Title: GYF domain-containing protein mpd2 (mpd2) in Schizosaccharomyces pombe [O36025]

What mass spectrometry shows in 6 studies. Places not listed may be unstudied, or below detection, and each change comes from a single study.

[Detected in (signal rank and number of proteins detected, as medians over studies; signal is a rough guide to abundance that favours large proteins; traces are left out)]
cultured cells: no. 760 of 1800 (4 studies, 380 to 800)

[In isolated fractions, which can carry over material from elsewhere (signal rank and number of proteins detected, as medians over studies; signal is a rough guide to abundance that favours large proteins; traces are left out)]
cultured cells, culture medium: no. 210 of 2800 (1 study)

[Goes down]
Schizosaccharomyces pombe whole-cell lysates | phosphate-free medium for 8 h vs before starvation | 1.3×
Schizosaccharomyces pombe whole-cell lysates | phosphate-free medium for 12 h vs before starvation | 1.6×
Schizosaccharomyces pombe whole-cell lysates | phosphate-free medium for 24 h vs before starvation | 2.1×
culture medium of Schizosaccharomyces pombe cells grown in defined synthetic medium for 12 h | phosphate starvation for 12 h vs phosphate-replete medium | 1.9× (n=3)